Rattus norvegicus Zfp644 (Zinc finger protein 644)

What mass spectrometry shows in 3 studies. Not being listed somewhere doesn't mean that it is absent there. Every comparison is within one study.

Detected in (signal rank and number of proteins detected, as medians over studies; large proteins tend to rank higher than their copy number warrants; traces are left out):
heart primordium: #3700 of 7200 (1 study)
primitive heart tube: #4100 of 7100 (1 study)
INS-1E cells: #5900 of 10000 (1 study)

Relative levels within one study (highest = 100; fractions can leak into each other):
fractions of INS-1E cells: nucleus 100, membranes 45, whole 29

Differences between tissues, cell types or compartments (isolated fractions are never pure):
nucleus vs total lysate — Rattus norvegicus INS-1E cells — 3.3× higher (n=3)

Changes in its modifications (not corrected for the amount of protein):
S184 phosphorylation (D4A778): hyperosmotic stress vs untreated — differentiated rat L6 myotubes — 3.2× higher (n=3)